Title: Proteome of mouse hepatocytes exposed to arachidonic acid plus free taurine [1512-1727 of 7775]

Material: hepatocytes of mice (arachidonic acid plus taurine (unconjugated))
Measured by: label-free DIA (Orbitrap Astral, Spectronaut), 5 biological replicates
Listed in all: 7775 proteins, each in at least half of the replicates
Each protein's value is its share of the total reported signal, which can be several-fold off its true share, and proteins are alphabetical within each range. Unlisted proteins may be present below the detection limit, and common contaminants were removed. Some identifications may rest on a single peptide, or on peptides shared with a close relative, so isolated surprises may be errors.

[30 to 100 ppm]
gene,accession,protein_name
Abhd16a,Q9Z1Q2,Phosphatidylserine lipase ABHD16A
Actn1,Q7TPR4,Alpha-actinin-1
Afg3l1,Q920A7,Mitochondrial inner membrane m-AAA protease component AFG3L1
Agk,Q9ESW4,"Acylglycerol kinase, mitochondrial"
Anxa4,P97429,Annexin A4
Arcn1,Q5XJY5,Coatomer subunit delta
Arl6ip5,Q8R5J9,PRA1 family protein 3
Arsb,P50429,Arylsulfatase B
Aspdh,Q9DCQ2,Aspartate dehydrogenase domain-containing protein
Atp13a1,Q9EPE9,Endoplasmic reticulum transmembrane helix translocase
Atp6v0c,P63082,V-type proton ATPase 16 kDa proteolipid subunit c
Aup1,P70295,Lipid droplet-regulating VLDL assembly factor AUP1
Baiap2,Q8BKX1,BAR/IMD domain-containing adapter protein 2
Bbox1,Q924Y0,Gamma-butyrobetaine dioxygenase
Bcs1l,Q9CZP5,Mitochondrial chaperone BCS1
Bola1,Q9D8S9,BolA-like protein 1
Bri3bp,Q8BXV2,BRI3-binding protein
C2cd2,E9Q3C1,C2 domain-containing protein 2
Ca14,Q9WVT6,Carbonic anhydrase 14
Cad,B2RQC6,Multifunctional protein CAD
Caprin1,Q60865,Caprin-1
Cct5,P80316,T-complex protein 1 subunit epsilon
Cd47,Q61735,Leukocyte surface antigen CD47
Cd82,P40237,CD82 antigen
Cfi,Q61129,Complement factor I
Cfl2,P45591,Cofilin-2
Cgnl1,Q6AW69,Cingulin-like protein 1
Chp1,P61022,Calcineurin B homologous protein 1
Cldn3,Q9Z0G9,Claudin-3
Clptm1,Q8VBZ3,Putative lipid scramblase CLPTM1
Coa3,Q9D2R6,"Cytochrome c oxidase assembly factor 3 homolog, mitochondrial"
Copb1,Q9JIF7,Coatomer subunit beta
Copg1,Q9QZE5,Coatomer subunit gamma-1
Coro1b,Q9WUM3,Coronin-1B
Cox7b,P56393,"Cytochrome c oxidase subunit 7B, mitochondrial"
Cyp2j6,O54750,Cytochrome P450 2J6
Cyp3a25,O09158,Cytochrome P450 3A25
Cyp4f13,Q99N19,Cytochrome P450 CYP4F13
Ddah1,Q9CWS0,"N(G),N(G)-dimethylarginine dimethylaminohydrolase 1"
Ddx17,Q501J6,Probable ATP-dependent RNA helicase DDX17
Dhrs7l,A0A140LIS8,Dehydrogenase/reductase 7 like 1
Dhx8,A2A4P0,ATP-dependent RNA helicase DHX8
Dlg1,Q811D0,Disks large homolog 1
Dnajc13,D4AFX7,DnaJ heat shock protein family (Hsp40) member C13
Dnpep,Q9Z2W0,Aspartyl aminopeptidase
Dpp7,Q9ET22,Dipeptidyl peptidase 2
Dsp,E9Q557,Desmoplakin
Ehd1,Q9WVK4,EH domain-containing protein 1
Ei24,Q61070,Etoposide-induced protein 2.4
Eif2d,Q61211,Eukaryotic translation initiation factor 2D
Eif3a,P23116,Eukaryotic translation initiation factor 3 subunit A
Eif3c,Q8R1B4,Eukaryotic translation initiation factor 3 subunit C
Eif3d,O70194,Eukaryotic translation initiation factor 3 subunit D
Eif3e,P60229,Eukaryotic translation initiation factor 3 subunit E
Eif4g2,Q62448,Eukaryotic translation initiation factor 4 gamma 2
Eif6,O55135,Eukaryotic translation initiation factor 6
Emc6,Q9CQW0,ER membrane protein complex subunit 6
Emc8,O70378,ER membrane protein complex subunit 8
Eprs1,Q8CGC7,Bifunctional glutamate/proline--tRNA ligase
Ergic3,Q9CQE7,Endoplasmic reticulum-Golgi intermediate compartment protein 3
Etfrf1,Q91V16,Electron transfer flavoprotein regulatory factor 1
Ewsr1,Q61545,RNA-binding protein EWS
Fads6,Q80UG1,Fatty acid desaturase 6
Flnc,Q8VHX6,Filamin-C
Flot1,O08917,Flotillin-1
Fn1,P11276,Fibronectin
Gaa,P70699,Lysosomal alpha-glucosidase
Galm,Q8K157,Galactose mutarotase
Gba1,P17439,Lysosomal acid glucosylceramidase
Gck,P52792,Hexokinase-4
Gclc,P97494,Glutamate--cysteine ligase catalytic subunit
Gfm2,Q8R2Q4,"Ribosome-releasing factor 2, mitochondrial"
Gga1,Q8R0H9,ADP-ribosylation factor-binding protein GGA1
Gjb1,P28230,Gap junction beta-1 protein
Glb1,P23780,Beta-galactosidase
Gltpd2,Q8K0R6,Glycolipid transfer protein domain-containing protein 2
Gne,Q91WG8,Bifunctional UDP-N-acetylglucosamine 2-epimerase/N-acetylmannosamine kinase
Gnpnat1,Q9JK38,Glucosamine 6-phosphate N-acetyltransferase
Gstm6,O35660,Glutathione S-transferase Mu 6
Hax1,O35387,HCLS1-associated protein X-1
Higd1a,Q9JLR9,"HIG1 domain family member 1A, mitochondrial"
Hmgn5,Q9JL35,High mobility group nucleosome-binding domain-containing protein 5
Hmox2,O70252,Heme oxygenase 2
Hnrnpa0,Q9CX86,Heterogeneous nuclear ribonucleoprotein A0
Hnrnpul1,Q8VDM6,Heterogeneous nuclear ribonucleoprotein U-like protein 1
Hpcal1,P62748,Hippocalcin-like protein 1
Hspa1b,P17879,Heat shock 70 kDa protein 1B
Hspa1l,P16627,Heat shock 70 kDa protein 1-like
Icam1,P13597,Intercellular adhesion molecule 1
Ilf2,Q9CXY6,Interleukin enhancer-binding factor 2
Isca2,Q9DCB8,"Iron-sulfur cluster assembly 2 homolog, mitochondrial"
Itih2,Q61703,Inter-alpha-trypsin inhibitor heavy chain H2
Junb,P09450,Transcription factor JunB
Jup,Q02257,Junction plakoglobin
Lclat1,Q3UN02,Lysocardiolipin acyltransferase 1
Lin7a,Q8JZS0,Protein lin-7 homolog A
Magoh,P61327,Protein mago nashi homolog
Maip1,Q8BHE8,"m-AAA protease-interacting protein 1, mitochondrial"
Mbl1,P39039,Mannose-binding protein A
Mcat,Q8R3F5,"Malonyl-CoA-acyl carrier protein transacylase, mitochondrial"
Mcu,Q3UMR5,"Calcium uniporter protein, mitochondrial"
Me2,Q99KE1,"NAD-dependent malic enzyme, mitochondrial"
Mfn2,Q80U63,Mitofusin-2
Micos10,Q7TNS2,MICOS complex subunit Mic10
Mipep,A6H611,Mitochondrial intermediate peptidase
Mpv17,P19258,Mitochondrial inner membrane protein Mpv17
Mrpl10,Q3TBW2,Large ribosomal subunit protein uL10m
Mrpl13,Q9D1P0,Large ribosomal subunit protein uL13m
Mrpl18,Q9CQL5,Large ribosomal subunit protein uL18m
Mrpl24,Q9CQ06,Large ribosomal subunit protein uL24m
Mrpl28,Q9D1B9,Large ribosomal subunit protein bL28m
Mrpl41,Q9CQN7,Large ribosomal subunit protein mL41
Mrpl43,Q99N89,Large ribosomal subunit protein mL43
Mrpl44,Q9CY73,Large ribosomal subunit protein mL44
Mrpl45,Q9D0Q7,Large ribosomal subunit protein mL45
Mrpl50,Q8VDT9,Large ribosomal subunit protein mL50
Mrpl55,Q9CZ83,Large ribosomal subunit protein mL55
Mrps18a,Q99N85,Large ribosomal subunit protein mL66
Mrps18b,Q99N84,Small ribosomal subunit protein mS40
Mrps30,Q9D0G0,Large ribosomal subunit protein mL65
Mrps31,Q61733,Small ribosomal subunit protein mS31
Msmo1,Q9CRA4,Methylsterol monooxygenase 1
Mt-Cyb,P00158,Cytochrome b
Mug2,P28666,Murinoglobulin-2
Myo18a,Q9JMH9,Unconventional myosin-XVIIIa
Naglu,O88325,Alpha-N-acetylglucosaminidase
Naprt,Q8CC86,Nicotinate phosphoribosyltransferase
Ndufaf4,Q9D1H6,NADH dehydrogenase [ubiquinone] 1 alpha subcomplex assembly factor 4
Nfia,Q02780,Nuclear factor 1 A-type
Nipsnap2,O55126,Protein NipSnap homolog 2
Nmt1,O70310,Glycylpeptide N-tetradecanoyltransferase 1
Nqo2,Q9JI75,Ribosyldihydronicotinamide dehydrogenase [quinone]
Nudt21,Q9CQF3,Cleavage and polyadenylation specificity factor subunit 5
Nup93,Q8BJ71,Nuclear pore complex protein Nup93
Oxa1l,Q8BGA9,Mitochondrial inner membrane protein OXA1L
Oxnad1,Q8VE38,Oxidoreductase NAD-binding domain-containing protein 1
Pabpn1,Q8CCS6,Polyadenylate-binding protein 2
Paqr9,Q6TCG2,Membrane progesterone receptor epsilon
Parp4,E9PYK3,Protein mono-ADP-ribosyltransferase PARP4
Pck1,Q9Z2V4,"Phosphoenolpyruvate carboxykinase, cytosolic [GTP]"
Pemt,Q61907,Phosphatidylethanolamine N-methyltransferase
Pex16,Q91XC9,Peroxisomal membrane protein PEX16
Pex26,Q8BGI5,Peroxisome assembly protein 26
Pex6,Q99LC9,Peroxisomal ATPase PEX6
Pgd,Q9DCD0,"6-phosphogluconate dehydrogenase, decarboxylating"
Phf5a,P83870,PHD finger-like domain-containing protein 5A
Pigr,O70570,Polymeric immunoglobulin receptor
Pla2g15,Q8VEB4,Lysosomal phospholipase A and acyltransferase
Plbd1,Q8VCI0,Phospholipase B-like 1
Plg,P20918,Plasminogen
Ppp2ca,P63330,Serine/threonine-protein phosphatase 2A catalytic subunit alpha isoform
Ppt1,O88531,Palmitoyl-protein thioesterase 1
Prpf3,Q922U1,U4/U6 small nuclear ribonucleoprotein Prp3
Psma5,Q9Z2U1,Proteasome subunit alpha type-5
Psma6,Q9QUM9,Proteasome subunit alpha type-6
Psmd1,Q3TXS7,26S proteasome non-ATPase regulatory subunit 1
Psmd11,Q8BG32,26S proteasome non-ATPase regulatory subunit 11
Ptbp3,Q8BHD7,Polypyrimidine tract-binding protein 3
Ptgs1,P22437,Prostaglandin G/H synthase 1
Rab21,P35282,Ras-related protein Rab-21
Rab5a,Q9CQD1,Ras-related protein Rab-5A
Ralb,Q9JIW9,Ras-related protein Ral-B
Ranbp2,Q9ERU9,E3 SUMO-protein ligase RanBP2
Rap1b,Q99JI6,Ras-related protein Rap-1b
Rars1,Q9D0I9,"Arginine--tRNA ligase, cytoplasmic"
Rbm25,B2RY56,RNA-binding protein 25
Rbmxl1,Q91VM5,"RNA binding motif protein, X-linked-like-1"
Rcc1,Q8VE37,Regulator of chromosome condensation
Rdh10,Q8VCH7,Retinol dehydrogenase 10
Rnf213,E9Q555,E3 ubiquitin-protein ligase RNF213
Rnps1,Q99M28,RNA-binding protein with serine-rich domain 1
Rsl1d1,Q8BVY0,Ribosomal L1 domain-containing protein 1
Sarnp,Q9D1J3,SAP domain-containing ribonucleoprotein
Sc5d,O88822,Lathosterol oxidase
Scly,Q9JLI6,Selenocysteine lyase
Sdr39u1,Q5M8N4,Epimerase family protein SDR39U1
Sec13,Q9D1M0,Protein SEC13 homolog
Sec24a,Q3U2P1,Protein transport protein Sec24A
Sec24c,G3X972,"SEC24 homolog C, COPII coat complex component"
Selenot,P62342,Thioredoxin reductase-like selenoprotein T
Septin9,Q80UG5,Septin-9
Sf3a3,Q9D554,Splicing factor 3A subunit 3
Sirt3,Q8R104,NAD-dependent protein deacetylase sirtuin-3
Slco2b1,Q8BXB6,Solute carrier organic anion transporter family member 2B1
Sphk2,Q9JIA7,Sphingosine kinase 2
Sqle,P52019,Squalene monooxygenase
Sqstm1,Q64337,Sequestosome-1
Srp72,F8VQC1,Signal recognition particle subunit SRP72
Srrt,Q99MR6,Serrate RNA effector molecule homolog
Srsf6,Q3TWW8,Serine/arginine-rich splicing factor 6
Ssb,P32067,Lupus La protein homolog
St13,Q99L47,Hsc70-interacting protein
St3gal1,P54751,"CMP-N-acetylneuraminate-beta-galactosamide-alpha-2,3-sialyltransferase 1"
Stim1,P70302,Stromal interaction molecule 1
Stip1,Q60864,Stress-induced-phosphoprotein 1
Tfg,Q9Z1A1,TFG protein
Tha1,Q6XPS7,L-threonine aldolase
Them4,Q3UUI3,Acyl-coenzyme A thioesterase THEM4
Tlcd1,Q99JT6,TLC domain-containing protein 1
Tmem109,Q3UBX0,Voltage-gated monoatomic cation channel TMEM109
Tmlhe,Q91ZE0,"Trimethyllysine dioxygenase, mitochondrial"
Tomm22,Q9CPQ3,Mitochondrial import receptor subunit TOM22 homolog
Ttc38,A3KMP2,Tetratricopeptide repeat protein 38
Tubb4a,Q9D6F9,Tubulin beta-4A chain
Tubb6,Q922F4,Tubulin beta-6 chain
Txnl1,Q8CDN6,Thioredoxin-like protein 1
Ube2n,P61089,Ubiquitin-conjugating enzyme E2 N
Ubxn4,Q8VCH8,UBX domain-containing protein 4
Ugt2b37,Q8VCN3,UDP-glucuronosyltransferase
Vnn1,Q9Z0K8,Pantetheinase
Vps35,Q9EQH3,Vacuolar protein sorting-associated protein 35
Wdr1,O88342,WD repeat-containing protein 1
Xrcc1,Q60596,DNA repair protein XRCC1
Xylb,Q3TNA1,Xylulose kinase
Yars2,Q8BYL4,"Tyrosine--tRNA ligase, mitochondrial"
Ywhab,Q9CQV8,14-3-3 protein beta/alpha